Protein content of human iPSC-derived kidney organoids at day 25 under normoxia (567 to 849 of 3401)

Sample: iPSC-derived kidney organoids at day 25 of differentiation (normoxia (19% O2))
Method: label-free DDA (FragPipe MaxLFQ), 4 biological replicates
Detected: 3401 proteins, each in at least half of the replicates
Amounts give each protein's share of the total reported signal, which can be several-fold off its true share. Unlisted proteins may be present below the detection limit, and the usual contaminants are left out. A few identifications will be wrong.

{"gene": "SCRN1", "abundance (ppm)": 280, "seen in": "4/4"}
{"gene": "ACAT2", "abundance (ppm)": 280, "seen in": "4/4"}
{"gene": "PFDN2", "abundance (ppm)": 280, "seen in": "4/4"}
{"gene": "TIMM13", "abundance (ppm)": 280, "seen in": "4/4"}
{"gene": "COX6B1", "abundance (ppm)": 280, "seen in": "4/4"}
{"gene": "RAB2A", "abundance (ppm)": 280, "seen in": "4/4"}
{"gene": "COL4A2", "abundance (ppm)": 280, "seen in": "4/4"}
{"gene": "FBN1", "abundance (ppm)": 280, "seen in": "4/4"}
{"gene": "FTH1", "abundance (ppm)": 280, "seen in": "4/4"}
{"gene": "CTSC", "abundance (ppm)": 280, "seen in": "4/4"}
{"gene": "RPL10", "abundance (ppm)": 280, "seen in": "4/4"}
{"gene": "ITGB1", "abundance (ppm)": 280, "seen in": "4/4"}
{"gene": "BACC1", "abundance (ppm)": 280, "seen in": "4/4"}
{"gene": "UBE2V1", "abundance (ppm)": 270, "seen in": "4/4"}
{"gene": "QKI", "abundance (ppm)": 270, "seen in": "4/4"}
{"gene": "PPP2CA", "abundance (ppm)": 270, "seen in": "4/4"}
{"gene": "AKAP12", "abundance (ppm)": 270, "seen in": "4/4"}
{"gene": "DAZAP1", "abundance (ppm)": 270, "seen in": "4/4"}
{"gene": "RAD23B", "abundance (ppm)": 270, "seen in": "4/4"}
{"gene": "NUCB1", "abundance (ppm)": 270, "seen in": "4/4"}
{"gene": "RPS24", "abundance (ppm)": 270, "seen in": "4/4"}
{"gene": "DDT", "abundance (ppm)": 270, "seen in": "4/4"}
{"gene": "RTRAF", "abundance (ppm)": 270, "seen in": "4/4"}
{"gene": "SF3B1", "abundance (ppm)": 270, "seen in": "4/4"}
{"gene": "UFM1", "abundance (ppm)": 270, "seen in": "4/4"}
{"gene": "ESD", "abundance (ppm)": 270, "seen in": "4/4"}
{"gene": "RPL15", "abundance (ppm)": 270, "seen in": "4/4"}
{"gene": "SNRPGP15", "abundance (ppm)": 270, "seen in": "4/4"}
{"gene": "NAXE", "abundance (ppm)": 270, "seen in": "4/4"}
{"gene": "GLUD1", "abundance (ppm)": 270, "seen in": "4/4"}
{"gene": "ELOB", "abundance (ppm)": 270, "seen in": "4/4"}
{"gene": "DYNC1H1", "abundance (ppm)": 270, "seen in": "4/4"}
{"gene": "PSMA6", "abundance (ppm)": 270, "seen in": "4/4"}
{"gene": "TOP1", "abundance (ppm)": 270, "seen in": "4/4"}
{"gene": "S100A10", "abundance (ppm)": 270, "seen in": "4/4"}
{"gene": "ARPC4", "abundance (ppm)": 270, "seen in": "4/4"}
{"gene": "HDGFL3", "abundance (ppm)": 270, "seen in": "4/4"}
{"gene": "LSM8", "abundance (ppm)": 270, "seen in": "4/4"}
{"gene": "CTTN", "abundance (ppm)": 270, "seen in": "4/4"}
{"gene": "DNM1", "abundance (ppm)": 270, "seen in": "4/4"}
{"gene": "VAT1", "abundance (ppm)": 260, "seen in": "4/4"}
{"gene": "GNAI2", "abundance (ppm)": 260, "seen in": "4/4"}
{"gene": "QDPR", "abundance (ppm)": 260, "seen in": "4/4"}
{"gene": "PAICS", "abundance (ppm)": 260, "seen in": "4/4"}
{"gene": "PSMC3", "abundance (ppm)": 260, "seen in": "4/4"}
{"gene": "NPEPPS", "abundance (ppm)": 260, "seen in": "4/4"}
{"gene": "DPP4", "abundance (ppm)": 260, "seen in": "4/4"}
{"gene": "WDR1", "abundance (ppm)": 260, "seen in": "4/4"}
{"gene": "CYB5A", "abundance (ppm)": 260, "seen in": "4/4"}
{"gene": "TNPO2", "abundance (ppm)": 260, "seen in": "4/4"}
{"gene": "LAMA1", "abundance (ppm)": 260, "seen in": "4/4"}
{"gene": "FAM98B", "abundance (ppm)": 260, "seen in": "4/4"}
{"gene": "ATP5PO", "abundance (ppm)": 260, "seen in": "4/4"}
{"gene": "CNPY2", "abundance (ppm)": 260, "seen in": "4/4"}
{"gene": "TCP1", "abundance (ppm)": 260, "seen in": "4/4"}
{"gene": "TXNDC5", "abundance (ppm)": 260, "seen in": "4/4"}
{"gene": "S100A13", "abundance (ppm)": 260, "seen in": "4/4"}
{"gene": "PAK2", "abundance (ppm)": 260, "seen in": "4/4"}
{"gene": "GRHPR", "abundance (ppm)": 260, "seen in": "4/4"}
{"gene": "ACTN1", "abundance (ppm)": 260, "seen in": "4/4"}
{"gene": "CACYBP", "abundance (ppm)": 260, "seen in": "4/4"}
{"gene": "TMOD3", "abundance (ppm)": 260, "seen in": "4/4"}
{"gene": "TXNDC17", "abundance (ppm)": 260, "seen in": "4/4"}
{"gene": "BEND3", "abundance (ppm)": 260, "seen in": "3/4"}
{"gene": "COMT", "abundance (ppm)": 260, "seen in": "4/4"}
{"gene": "TPR", "abundance (ppm)": 260, "seen in": "4/4"}
{"gene": "TST", "abundance (ppm)": 260, "seen in": "4/4"}
{"gene": "UHRF1", "abundance (ppm)": 260, "seen in": "4/4"}
{"gene": "HNRNPAB", "abundance (ppm)": 260, "seen in": "4/4"}
{"gene": "SF3B2", "abundance (ppm)": 260, "seen in": "4/4"}
{"gene": "PLD3", "abundance (ppm)": 250, "seen in": "4/4"}
{"gene": "FH", "abundance (ppm)": 250, "seen in": "4/4"}
{"gene": "UBQLN2", "abundance (ppm)": 250, "seen in": "4/4"}
{"gene": "NID1", "abundance (ppm)": 250, "seen in": "4/4"}
{"gene": "ARL3", "abundance (ppm)": 250, "seen in": "4/4"}
{"gene": "CRIP2", "abundance (ppm)": 250, "seen in": "4/4"}
{"gene": "SNRPB", "abundance (ppm)": 250, "seen in": "4/4"}
{"gene": "CNN2", "abundance (ppm)": 250, "seen in": "4/4"}
{"gene": "ATP1B1", "abundance (ppm)": 250, "seen in": "4/4"}
{"gene": "COX5A", "abundance (ppm)": 250, "seen in": "4/4"}
{"gene": "SRSF10", "abundance (ppm)": 250, "seen in": "4/4"}
{"gene": "DDX5", "abundance (ppm)": 250, "seen in": "4/4"}
{"gene": "NSFL1C", "abundance (ppm)": 250, "seen in": "4/4"}
{"gene": "IDH1", "abundance (ppm)": 250, "seen in": "4/4"}
{"gene": "CAPZA2", "abundance (ppm)": 250, "seen in": "4/4"}
{"gene": "DECR1", "abundance (ppm)": 250, "seen in": "4/4"}
{"gene": "SAE1", "abundance (ppm)": 250, "seen in": "4/4"}
{"gene": "DLST", "abundance (ppm)": 250, "seen in": "4/4"}
{"gene": "GAA", "abundance (ppm)": 250, "seen in": "4/4"}
{"gene": "SEPTIN6", "abundance (ppm)": 250, "seen in": "4/4"}
{"gene": "USP5", "abundance (ppm)": 250, "seen in": "4/4"}
{"gene": "PSMC6", "abundance (ppm)": 250, "seen in": "4/4"}
{"gene": "DBNL", "abundance (ppm)": 250, "seen in": "4/4"}
{"gene": "SF3B4", "abundance (ppm)": 250, "seen in": "4/4"}
{"gene": "CSRP1", "abundance (ppm)": 250, "seen in": "4/4"}
{"gene": "RPL5", "abundance (ppm)": 250, "seen in": "4/4"}
{"gene": "MFAP2", "abundance (ppm)": 250, "seen in": "4/4"}
{"gene": "PSMA4", "abundance (ppm)": 240, "seen in": "4/4"}
{"gene": "TOMM22", "abundance (ppm)": 240, "seen in": "4/4"}
{"gene": "DDX6", "abundance (ppm)": 240, "seen in": "4/4"}
{"gene": "NUCKS1", "abundance (ppm)": 240, "seen in": "4/4"}
{"gene": "LSM2", "abundance (ppm)": 240, "seen in": "4/4"}
{"gene": "ACTA2", "abundance (ppm)": 240, "seen in": "4/4"}
{"gene": "EPCAM", "abundance (ppm)": 240, "seen in": "4/4"}
{"gene": "DDX1", "abundance (ppm)": 240, "seen in": "4/4"}
{"gene": "DYNLRB1", "abundance (ppm)": 240, "seen in": "4/4"}
{"gene": "RPS7", "abundance (ppm)": 240, "seen in": "4/4"}
{"gene": "RPL38", "abundance (ppm)": 240, "seen in": "4/4"}
{"gene": "U2AF1L5", "abundance (ppm)": 240, "seen in": "4/4"}
{"gene": "HDLBP", "abundance (ppm)": 240, "seen in": "4/4"}
{"gene": "ECHS1", "abundance (ppm)": 240, "seen in": "4/4"}
{"gene": "RTCB", "abundance (ppm)": 240, "seen in": "4/4"}
{"gene": "PRMT1", "abundance (ppm)": 240, "seen in": "4/4"}
{"gene": "MARS1", "abundance (ppm)": 240, "seen in": "4/4"}
{"gene": "EIF4A3", "abundance (ppm)": 240, "seen in": "4/4"}
{"gene": "BLVRA", "abundance (ppm)": 240, "seen in": "4/4"}
{"gene": "FASN", "abundance (ppm)": 240, "seen in": "4/4"}
{"gene": "BCLAF1", "abundance (ppm)": 240, "seen in": "4/4"}
{"gene": "NANS", "abundance (ppm)": 240, "seen in": "4/4"}
{"gene": "MYO1C", "abundance (ppm)": 240, "seen in": "4/4"}
{"gene": "PSMD1", "abundance (ppm)": 240, "seen in": "4/4"}
{"gene": "HIBADH", "abundance (ppm)": 240, "seen in": "4/4"}
{"gene": "KIF5B", "abundance (ppm)": 230, "seen in": "4/4"}
{"gene": "AHCYL1", "abundance (ppm)": 230, "seen in": "4/4"}
{"gene": "DARS1", "abundance (ppm)": 230, "seen in": "4/4"}
{"gene": "TAX1BP3", "abundance (ppm)": 230, "seen in": "4/4"}
{"gene": "CD81", "abundance (ppm)": 230, "seen in": "4/4"}
{"gene": "MAP1B", "abundance (ppm)": 230, "seen in": "4/4"}
{"gene": "ETFA", "abundance (ppm)": 230, "seen in": "4/4"}
{"gene": "SMC2", "abundance (ppm)": 230, "seen in": "4/4"}
{"gene": "VAPB", "abundance (ppm)": 230, "seen in": "4/4"}
{"gene": "RAB1B", "abundance (ppm)": 230, "seen in": "4/4"}
{"gene": "RPL29", "abundance (ppm)": 230, "seen in": "4/4"}
{"gene": "TAGLN", "abundance (ppm)": 230, "seen in": "4/4"}
{"gene": "PAPSS1", "abundance (ppm)": 230, "seen in": "4/4"}
{"gene": "NOTCH2", "abundance (ppm)": 230, "seen in": "4/4"}
{"gene": "SRSF5", "abundance (ppm)": 220, "seen in": "4/4"}
{"gene": "CHAMP1", "abundance (ppm)": 220, "seen in": "4/4"}
{"gene": "LMNA", "abundance (ppm)": 220, "seen in": "4/4"}
{"gene": "TPP1", "abundance (ppm)": 220, "seen in": "4/4"}
{"gene": "COL2A1", "abundance (ppm)": 220, "seen in": "4/4"}
{"gene": "EIF3L", "abundance (ppm)": 220, "seen in": "4/4"}
{"gene": "UBA2", "abundance (ppm)": 220, "seen in": "4/4"}
{"gene": "SF3A3", "abundance (ppm)": 220, "seen in": "4/4"}
{"gene": "FDPS", "abundance (ppm)": 220, "seen in": "4/4"}
{"gene": "RAB6A", "abundance (ppm)": 220, "seen in": "4/4"}
{"gene": "RARS1", "abundance (ppm)": 220, "seen in": "4/4"}
{"gene": "CRKL", "abundance (ppm)": 220, "seen in": "4/4"}
{"gene": "LRRC47", "abundance (ppm)": 220, "seen in": "4/4"}
{"gene": "HEXB", "abundance (ppm)": 220, "seen in": "4/4"}
{"gene": "RPE", "abundance (ppm)": 220, "seen in": "4/4"}
{"gene": "ARF5", "abundance (ppm)": 220, "seen in": "4/4"}
{"gene": "CYB5R3", "abundance (ppm)": 220, "seen in": "4/4"}
{"gene": "MRPL12", "abundance (ppm)": 220, "seen in": "4/4"}
{"gene": "SRI", "abundance (ppm)": 220, "seen in": "4/4"}
{"gene": "PCMT1", "abundance (ppm)": 220, "seen in": "4/4"}
{"gene": "ARID3A", "abundance (ppm)": 220, "seen in": "4/4"}
{"gene": "CDC37", "abundance (ppm)": 220, "seen in": "4/4"}
{"gene": "PFKL", "abundance (ppm)": 220, "seen in": "4/4"}
{"gene": "ETFB", "abundance (ppm)": 220, "seen in": "4/4"}
{"gene": "ACTR2", "abundance (ppm)": 220, "seen in": "4/4"}
{"gene": "SEC61B", "abundance (ppm)": 220, "seen in": "4/4"}
{"gene": "RPL31", "abundance (ppm)": 220, "seen in": "4/4"}
{"gene": "RAC1", "abundance (ppm)": 220, "seen in": "4/4"}
{"gene": "PCYT1A", "abundance (ppm)": 220, "seen in": "4/4"}
{"gene": "PSMD7", "abundance (ppm)": 220, "seen in": "4/4"}
{"gene": "EDF1", "abundance (ppm)": 220, "seen in": "4/4"}
{"gene": "PNP", "abundance (ppm)": 220, "seen in": "4/4"}
{"gene": "RPS26", "abundance (ppm)": 220, "seen in": "4/4"}
{"gene": "ALDH9A1", "abundance (ppm)": 210, "seen in": "4/4"}
{"gene": "VAMP2", "abundance (ppm)": 210, "seen in": "4/4"}
{"gene": "MAGED2", "abundance (ppm)": 210, "seen in": "4/4"}
{"gene": "CDC42", "abundance (ppm)": 210, "seen in": "4/4"}
{"gene": "ATOX1", "abundance (ppm)": 210, "seen in": "4/4"}
{"gene": "HNRNPUL1", "abundance (ppm)": 210, "seen in": "4/4"}
{"gene": "NEK9", "abundance (ppm)": 210, "seen in": "4/4"}
{"gene": "SCP2", "abundance (ppm)": 210, "seen in": "4/4"}
{"gene": "BCAM", "abundance (ppm)": 210, "seen in": "4/4"}
{"gene": "SF3B6", "abundance (ppm)": 210, "seen in": "4/4"}
{"gene": "PPP1R14B", "abundance (ppm)": 210, "seen in": "4/4"}
{"gene": "CAMK2D", "abundance (ppm)": 210, "seen in": "4/4"}
{"gene": "SCARB2", "abundance (ppm)": 210, "seen in": "4/4"}
{"gene": "PPP1CB", "abundance (ppm)": 210, "seen in": "4/4"}
{"gene": "CTBP2", "abundance (ppm)": 210, "seen in": "4/4"}
{"gene": "RPRD1B", "abundance (ppm)": 210, "seen in": "4/4"}
{"gene": "SDHB", "abundance (ppm)": 210, "seen in": "4/4"}
{"gene": "GNB2", "abundance (ppm)": 210, "seen in": "4/4"}
{"gene": "HNRNPH2", "abundance (ppm)": 210, "seen in": "4/4"}
{"gene": "SF1", "abundance (ppm)": 210, "seen in": "4/4"}
{"gene": "PSMA3", "abundance (ppm)": 210, "seen in": "4/4"}
{"gene": "TRA2A", "abundance (ppm)": 210, "seen in": "4/4"}
{"gene": "PRPF8", "abundance (ppm)": 210, "seen in": "4/4"}
{"gene": "HDGFL2", "abundance (ppm)": 210, "seen in": "4/4"}
{"gene": "IQGAP1", "abundance (ppm)": 210, "seen in": "4/4"}
{"gene": "RUVBL2", "abundance (ppm)": 210, "seen in": "4/4"}
{"gene": "ERP44", "abundance (ppm)": 210, "seen in": "4/4"}
{"gene": "TNC", "abundance (ppm)": 210, "seen in": "4/4"}
{"gene": "PSME2", "abundance (ppm)": 210, "seen in": "4/4"}
{"gene": "SSRP1", "abundance (ppm)": 210, "seen in": "4/4"}
{"gene": "CYCS", "abundance (ppm)": 210, "seen in": "4/4"}
{"gene": "AKR7A2", "abundance (ppm)": 200, "seen in": "4/4"}
{"gene": "SUCLG1", "abundance (ppm)": 200, "seen in": "4/4"}
{"gene": "FKBP2", "abundance (ppm)": 200, "seen in": "4/4"}
{"gene": "CHMP5", "abundance (ppm)": 200, "seen in": "4/4"}
{"gene": "NIPSNAP1", "abundance (ppm)": 200, "seen in": "4/4"}
{"gene": "VPS26B", "abundance (ppm)": 200, "seen in": "3/4"}
{"gene": "PSMD2", "abundance (ppm)": 200, "seen in": "4/4"}
{"gene": "THRAP3", "abundance (ppm)": 200, "seen in": "4/4"}
{"gene": "PAFAH1B2", "abundance (ppm)": 200, "seen in": "4/4"}
{"gene": "NAGA", "abundance (ppm)": 200, "seen in": "4/4"}
{"gene": "SELENBP1", "abundance (ppm)": 200, "seen in": "4/4"}
{"gene": "CADM1", "abundance (ppm)": 200, "seen in": "4/4"}
{"gene": "RPS17", "abundance (ppm)": 200, "seen in": "4/4"}
{"gene": "FOXC2", "abundance (ppm)": 200, "seen in": "4/4"}
{"gene": "LRRC59", "abundance (ppm)": 200, "seen in": "4/4"}
{"gene": "SRRT", "abundance (ppm)": 200, "seen in": "4/4"}
{"gene": "PSMB2", "abundance (ppm)": 200, "seen in": "4/4"}
{"gene": "MAPRE1", "abundance (ppm)": 200, "seen in": "4/4"}
{"gene": "P4HA1", "abundance (ppm)": 200, "seen in": "4/4"}
{"gene": "ECH1", "abundance (ppm)": 200, "seen in": "4/4"}
{"gene": "CTSL", "abundance (ppm)": 200, "seen in": "4/4"}
{"gene": "ITPA", "abundance (ppm)": 200, "seen in": "4/4"}
{"gene": "SORD", "abundance (ppm)": 200, "seen in": "4/4"}
{"gene": "ACIN1", "abundance (ppm)": 200, "seen in": "4/4"}
{"gene": "ZNF207", "abundance (ppm)": 200, "seen in": "4/4"}
{"gene": "SEC13", "abundance (ppm)": 200, "seen in": "4/4"}
{"gene": "RPL36", "abundance (ppm)": 200, "seen in": "4/4"}
{"gene": "DDX21", "abundance (ppm)": 200, "seen in": "4/4"}
{"gene": "LTBP1", "abundance (ppm)": 200, "seen in": "4/4"}
{"gene": "ATXN10", "abundance (ppm)": 190, "seen in": "4/4"}
{"gene": "UROD", "abundance (ppm)": 190, "seen in": "4/4"}
{"gene": "MTAP", "abundance (ppm)": 190, "seen in": "4/4"}
{"gene": "CHKB", "abundance (ppm)": 190, "seen in": "4/4"}
{"gene": "GDI1", "abundance (ppm)": 190, "seen in": "4/4"}
{"gene": "ADK", "abundance (ppm)": 190, "seen in": "4/4"}
{"gene": "CSRP2", "abundance (ppm)": 190, "seen in": "4/4"}
{"gene": "PDCD6IP", "abundance (ppm)": 190, "seen in": "4/4"}
{"gene": "SNRNP200", "abundance (ppm)": 190, "seen in": "4/4"}
{"gene": "SAR1A", "abundance (ppm)": 190, "seen in": "4/4"}
{"gene": "BIN1", "abundance (ppm)": 190, "seen in": "4/4"}
{"gene": "DDB1", "abundance (ppm)": 190, "seen in": "4/4"}
{"gene": "TCEA1", "abundance (ppm)": 190, "seen in": "4/4"}
{"gene": "EIF3F", "abundance (ppm)": 190, "seen in": "4/4"}
{"gene": "CAPNS1", "abundance (ppm)": 190, "seen in": "4/4"}
{"gene": "LETM1", "abundance (ppm)": 190, "seen in": "4/4"}
{"gene": "LSM4", "abundance (ppm)": 190, "seen in": "4/4"}
{"gene": "SNRPD1", "abundance (ppm)": 190, "seen in": "4/4"}
{"gene": "GALM", "abundance (ppm)": 190, "seen in": "4/4"}
{"gene": "EFTUD2", "abundance (ppm)": 190, "seen in": "4/4"}
{"gene": "ANXA7", "abundance (ppm)": 190, "seen in": "4/4"}
{"gene": "CSE1L", "abundance (ppm)": 190, "seen in": "4/4"}
{"gene": "RAB14", "abundance (ppm)": 190, "seen in": "4/4"}
{"gene": "PPIF", "abundance (ppm)": 190, "seen in": "4/4"}
{"gene": "SGTA", "abundance (ppm)": 190, "seen in": "4/4"}
{"gene": "EIF3K", "abundance (ppm)": 190, "seen in": "4/4"}
{"gene": "ARPP19", "abundance (ppm)": 190, "seen in": "4/4"}
{"gene": "PSMC1", "abundance (ppm)": 190, "seen in": "4/4"}
{"gene": "UBXN1", "abundance (ppm)": 190, "seen in": "4/4"}
{"gene": "MCM5", "abundance (ppm)": 190, "seen in": "4/4"}
{"gene": "MANF", "abundance (ppm)": 190, "seen in": "4/4"}
{"gene": "RALY", "abundance (ppm)": 190, "seen in": "4/4"}
{"gene": "GPX1", "abundance (ppm)": 190, "seen in": "4/4"}
{"gene": "PDCD5", "abundance (ppm)": 190, "seen in": "4/4"}
{"gene": "DPYSL3", "abundance (ppm)": 190, "seen in": "4/4"}
{"gene": "NDUFS8", "abundance (ppm)": 190, "seen in": "4/4"}
{"gene": "ADAR", "abundance (ppm)": 190, "seen in": "4/4"}
{"gene": "GTF2B", "abundance (ppm)": 180, "seen in": "4/4"}
{"gene": "CENPV", "abundance (ppm)": 180, "seen in": "4/4"}
{"gene": "IPO5", "abundance (ppm)": 180, "seen in": "4/4"}
{"gene": "RPL34", "abundance (ppm)": 180, "seen in": "4/4"}
{"gene": "QARS1", "abundance (ppm)": 180, "seen in": "4/4"}
{"gene": "TBL3", "abundance (ppm)": 180, "seen in": "4/4"}
{"gene": "TSN", "abundance (ppm)": 180, "seen in": "4/4"}
{"gene": "FIP1L1", "abundance (ppm)": 180, "seen in": "4/4"}
{"gene": "ELOC", "abundance (ppm)": 180, "seen in": "4/4"}
{"gene": "SDHA", "abundance (ppm)": 180, "seen in": "4/4"}
{"gene": "SSR4", "abundance (ppm)": 180, "seen in": "4/4"}
{"gene": "VPS35", "abundance (ppm)": 180, "seen in": "4/4"}
{"gene": "PSMB6", "abundance (ppm)": 180, "seen in": "4/4"}
{"gene": "JPT2", "abundance (ppm)": 180, "seen in": "4/4"}
{"gene": "ACTL6A", "abundance (ppm)": 180, "seen in": "4/4"}
{"gene": "ATP5MG", "abundance (ppm)": 180, "seen in": "4/4"}
{"gene": "DDOST", "abundance (ppm)": 180, "seen in": "4/4"}